## Proteome of primary human umbilical vein endothelial cells exposed to 1 mM glyoxal for 48 hours

Primary human umbilical vein endothelial cells were exposed to glyoxal, a reactive, cell-permeable dicarbonyl, and compared with untreated cells. Glyoxal reacts non-enzymatically with lysine side chains to form carboxymethyllysine, one of the most abundant advanced glycation end products, which build up on proteins during aging and in diabetes. Whole-cell lysates were measured by label-free data-independent acquisition.

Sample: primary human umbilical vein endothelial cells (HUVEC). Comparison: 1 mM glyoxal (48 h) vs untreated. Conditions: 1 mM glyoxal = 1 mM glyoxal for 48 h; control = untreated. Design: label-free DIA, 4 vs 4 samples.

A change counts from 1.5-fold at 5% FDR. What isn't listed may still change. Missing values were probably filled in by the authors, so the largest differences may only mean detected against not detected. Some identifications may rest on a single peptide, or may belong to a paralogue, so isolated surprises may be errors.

Of 5363 proteins compared, 129 were higher and 122 lower in “1 mM glyoxal” than in “control”.

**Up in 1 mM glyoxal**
gene name,protein id,fold change,consistent replicates
TRIM52,Q96A61,44×,4/4
HMOX1,P09601,37×,4/4
S100P,P25815,9.1×,4/4
NIBAN1,Q9BZQ8,5.8×,4/4
RNF149,Q8NC42,5.6×,4/4
SMARCA5,O60264,4.4×,4/4
MOB1A,Q9H8S9,4×,4/4
PPA2,Q9H2U2,3.2×,4/4
SLC3A2,P08195,3.1×,4/4
SLC7A11,Q9UPY5,3.1×,4/4
PSAT1,Q9Y617,3.1×,4/4
PGM1,P36871,2.9×,4/4
ASB6,Q9NWX5,2.8×,4/4
JAG1,P78504,2.8×,4/4
SLC25A1,P53007,2.7×,4/4
SARS1,P49591,2.6×,4/4
OXSR1,O95747,2.6×,4/4
ANKRD1,Q15327,2.6×,4/4
GCLM,P48507,2.5×,4/4
SPHK1,Q9NYA1,2.5×,4/4
TRUB1,Q8WWH5,2.5×,4/4
CDKN1A,P38936,2.5×,4/4
SPG7,Q9UQ90,2.4×,4/4
PHLDA3,Q9Y5J5,2.4×,4/4
PLAUR,Q03405,2.4×,4/4
ULK3,Q6PHR2,2.3×,4/4
PLPP3,O14495,2.3×,4/4
NDRG1,Q92597,2.3×,4/4
FTH1,P02794,2.3×,4/4
SOX4,Q06945,2.3×,4/4
TOR1B,O14657,2.2×,4/4
PRNP,P04156,2.2×,4/4
MYCT1,Q8N699,2.2×,4/4
PCK2,Q16822,2.2×,4/4
ARHGAP35,Q9NRY4,2.2×,4/4
LRRK1,Q38SD2,2.2×,4/4
CUSTOS,Q96C57,2.1×,4/4
ANTXR2,P58335,2.1×,4/4
SLC30A9,Q6PML9,2.1×,4/4
ARHGAP24,Q8N264,2.1×,4/4
GARS1,P41250,2.1×,4/4
PTGR1,Q14914,2×,4/4
TBC1D5,Q92609,2×,4/4
SLC1A5,Q15758,2×,4/4
S1PR1,P21453,2×,4/4
SQSTM1,Q13501,2×,4/4
PODXL,O00592,2×,4/4
SETDB1,Q15047,2×,4/4
PGM5,Q15124,2×,4/4
C2CD2,Q9Y426,2×,4/4
ASNS,P08243,2×,4/4
ESM1,Q9NQ30,2×,4/4
PEAR1,Q5VY43,1.9×,4/4
TMBIM1,Q969X1,1.9×,4/4
PRKAA1,Q13131,1.9×,4/4
TMEM9B,Q9NQ34,1.9×,4/4
PTGS2,P35354,1.9×,4/4
PPP4R4,Q6NUP7,1.9×,4/4
SDCBP,O00560,1.9×,4/4
GPR108,Q9NPR9,1.9×,4/4
TPRG1L,Q5T0D9,1.9×,4/4
NHERF2,Q15599,1.9×,4/4
STXBP2,Q15833,1.8×,4/4
COL12A1,Q99715,1.8×,4/4
EIF4EBP1,Q13541,1.8×,4/4
ACKR3,P25106,1.8×,4/4
CD320,Q9NPF0,1.8×,4/4
TBK1,Q9UHD2,1.8×,4/4
EIF2B5,Q13144,1.8×,4/4
SLC39A1,Q9NY26,1.8×,4/4
RND3,P61587,1.8×,4/4
PISD,Q9UG56,1.8×,4/4
CD9,P21926,1.7×,4/4
SLC39A14,Q15043,1.7×,4/4
UACA,Q9BZF9,1.7×,4/4
PHGDH,O43175,1.7×,4/4
NDFIP1,Q9BT67,1.7×,4/4
CCAR1,Q8IX12,1.7×,4/4
TNFRSF10B,O14763,1.7×,4/4
ATXN10,Q9UBB4,1.7×,4/4
CD151,P48509,1.7×,4/4
TAF10,Q12962,1.7×,4/4
KLC4,Q9NSK0,1.7×,4/4
YARS1,P54577,1.7×,4/4
SERINC1,Q9NRX5,1.7×,4/4
VAT1,Q99536,1.7×,4/4
Q6ZSR9,Q6ZSR9,1.7×,4/4
MICAL2,O94851,1.7×,4/4
RSL24D1,Q9UHA3,1.7×,4/4
GKN3P,P0CG01,1.7×,4/4
GRIPAP1,Q4V328,1.7×,4/4
HYAL2,Q12891,1.6×,4/4
PIWIL2,Q8TC59,1.6×,4/4
NME7,Q9Y5B8,1.6×,4/4
VPS36,Q86VN1,1.6×,4/4
CARS1,P49589,1.6×,4/4
CGNL1,Q0VF96,1.6×,4/4
PPP1R10,Q96QC0,1.6×,4/4
HMGA1,P17096,1.6×,4/4
RARS1,P54136,1.6×,4/4
ITGA2,P17301,1.6×,4/4
NRP1,O14786,1.6×,4/4
METAP2,P50579,1.6×,4/4
ARK2N,Q96B23,1.6×,4/4
GNAI3,P08754,1.6×,4/4
ZNF622,Q969S3,1.6×,4/4
BCL2L1,Q07817,1.6×,4/4
TXNRD1,Q16881,1.6×,4/4
PSEN1,P49768,1.6×,4/4
RAB6C,Q9H0N0,1.6×,4/4
TDP1,Q9NUW8,1.6×,4/4
ERCC5,P28715,1.6×,4/4
ITGA5,P08648,1.6×,4/4
CCPG1,Q9ULG6,1.6×,4/4
TRAM2,Q15035,1.6×,4/4
RTF1,Q92541,1.6×,4/4
SLC31A1,O15431,1.6×,4/4
STAU2,Q9NUL3,1.5×,4/4
DDX10,Q13206,1.5×,4/4
CREG1,O75629,1.5×,4/4
SYT11,Q9BT88,1.5×,4/4
NAT10,Q9H0A0,1.5×,4/4
NPC1,O15118,1.5×,4/4
HSDL1,Q3SXM5,1.5×,4/4
CD59,P13987,1.5×,4/4
SLC1A4,P43007,1.5×,4/4
SRGN,P10124,1.5×,4/4
ARHGAP12,Q8IWW6,1.5×,4/4
SCAMP3,O14828,1.5×,4/4

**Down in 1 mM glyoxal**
gene,accession,fold change,consistent replicates
RPTOR,Q8N122,6.1×,4/4
FADS2,O95864,4.6×,4/4
SULF1,Q8IWU6,4.5×,4/4
GDF3,Q9NR23,3.8×,4/4
AIF1L,Q9BQI0,3.2×,4/4
MED30,Q96HR3,3.1×,4/4
HSPG2,P98160,3.1×,4/4
C1QTNF5,Q9BXJ0,3×,4/4
SLC12A6,Q9UHW9,3×,4/4
TYMS,P04818,2.9×,4/4
PBX1/PBX2,P40424,2.9×,4/4
CFLAR,O15519,2.9×,4/4
BCR,P11274,2.7×,4/4
COL3A1,P02461,2.5×,4/4
AQP1,P29972,2.5×,4/4
TPM1,P09493,2.4×,4/4
PRIM2,P49643,2.4×,4/4
BCCIP,Q9P287,2.4×,4/4
STAT1,P42224,2.4×,4/4
GINS3,Q9BRX5,2.2×,4/4
NSD2,O96028,2.2×,4/4
COL8A1,P27658,2.2×,4/4
RPL22L1,Q6P5R6,2.2×,4/4
MAN2A1,Q16706,2.2×,4/4
SPC25,Q9HBM1,2.2×,4/4
CTNNA1,P35221,2.1×,4/4
EMCN,Q9ULC0,2.1×,4/4
GINS2,Q9Y248,2.1×,4/4
RRM1,P23921,2.1×,4/4
ARVCF,O00192,2.1×,4/4
TNS2,Q63HR2,2.1×,4/4
POLA2,Q14181,2×,4/4
GOPC,Q9HD26,2×,4/4
THBS1,P07996,2×,4/4
ENTPD1,P49961,2×,4/4
PIGK,Q92643,2×,4/4
CLU,P10909,2×,4/4
TCF25,Q9BQ70,2×,4/4
MMRN1,Q13201,2×,4/4
STAB1,Q9NY15,2×,4/4
SCARA3,Q6AZY7,1.9×,4/4
DNASE2,O00115,1.9×,4/4
BRAP,Q7Z569,1.9×,4/4
ZNF280C,Q8ND82,1.9×,4/4
SPARC,P09486,1.9×,4/4
DUT,P33316,1.9×,4/4
IRF6,O14896,1.9×,4/4
RBP1,P09455,1.8×,4/4
DHFR,P00374,1.8×,4/4
MCM7,P33993,1.8×,4/4
NCAPD2,Q15021,1.8×,4/4
CPSF3,Q9UKF6,1.8×,4/4
TMEM263,Q8WUH6,1.8×,4/4
DCAF8,Q5TAQ9,1.8×,4/4
TFB2M,Q9H5Q4,1.8×,4/4
PDLIM1,O00151,1.8×,4/4
MTMR10,Q9NXD2,1.8×,4/4
ZFPL1,O95159,1.8×,4/4
TOP3A,Q13472,1.8×,4/4
USP48,Q86UV5,1.8×,4/4
MAD2L1,Q13257,1.8×,4/4
MAGED1,Q9Y5V3,1.7×,4/4
RABGAP1,Q9Y3P9,1.7×,4/4
P3H3,Q8IVL6,1.7×,4/4
GALNT1,Q10472,1.7×,4/4
TOM1L2,Q6ZVM7,1.7×,4/4
OGT,O15294,1.7×,4/4
PIR,O00625,1.7×,4/4
NCAPD3,P42695,1.7×,4/4
SELENOH,Q8IZQ5,1.7×,4/4
SUMO1,P63165,1.7×,4/4
WDHD1,O75717,1.7×,4/4
EP400,Q96L91,1.7×,4/4
ENDOG,Q14249,1.7×,4/4
CDK1,P06493,1.7×,4/4
RNF213,Q63HN8,1.7×,4/4
STMN2,Q93045,1.6×,4/4
PSMG2,Q969U7,1.6×,4/4
MCM4,P33991,1.6×,4/4
CCN2,P29279,1.6×,4/4
DIDO1,Q9BTC0,1.6×,4/4
UBA7,P41226,1.6×,4/4
CDK2,P24941,1.6×,4/4
FEN1,P39748,1.6×,4/4
LMCD1,Q9NZU5,1.6×,4/4
PKN2,Q16513,1.6×,4/4
FN1,P02751,1.6×,4/4
ERI1,Q8IV48,1.6×,4/4
RGS3,P49796,1.6×,4/4
WRNIP1,Q96S55,1.6×,4/4
MCM6,Q14566,1.6×,4/4
STMN1,P16949,1.6×,4/4
GPRC5B,Q9NZH0,1.6×,4/4
RB1,P06400,1.6×,4/4
PIK3C3,Q8NEB9,1.6×,4/4
NASP,P49321,1.6×,4/4
YAP1,P46937,1.6×,4/4
CAT,P04040,1.6×,4/4
MCM3,P25205,1.6×,4/4
EEF2K,O00418,1.6×,4/4
ABLIM1,O14639,1.6×,4/4
FSTL1,Q12841,1.6×,4/4
COL5A2,P05997,1.6×,4/4
MT-ATP8,P03928,1.6×,4/4
PPDPF,Q9H3Y8,1.6×,4/4
DCK,P27707,1.6×,4/4
TXNDC5,Q8NBS9,1.5×,4/4
AMPH,P49418,1.5×,4/4
GRAP,Q13588,1.5×,4/4
GIMAP4,Q9NUV9,1.5×,4/4
GIMAP7,Q8NHV1,1.5×,4/4
ISYNA1,Q9NPH2,1.5×,4/4
HAT1,O14929,1.5×,4/4
GGCX,P38435,1.5×,4/4
PPP6R2,O75170,1.5×,4/4
ADI1,Q9BV57,1.5×,4/4
GIMAP2,Q9UG22,1.5×,4/4
ELP3,Q9H9T3,1.5×,4/4
CALR,P27797,1.5×,4/4
CUL4A,Q13619,1.5×,4/4
SESTD1,Q86VW0,1.5×,4/4
ARHGEF12,Q9NZN5,1.5×,4/4

Several NRF2-driven antioxidant proteins rise, including heme oxygenase 1, the cystine/glutamate exchanger SLC7A11 with its partner SLC3A2, and the glutamate–cysteine ligase modifier GCLM, together with amino-acid-response enzymes such as PSAT1 and the serine and tyrosine tRNA ligases. The p53 targets CDKN1A (p21) and PHLDA3 go up, while DNA replication proteins (GINS2, GINS3, MCM3, RRM1, TYMS, PRIM2) go down, in line with slowed proliferation. Each replicate came from a different donor's cells, so some variation between individuals is expected.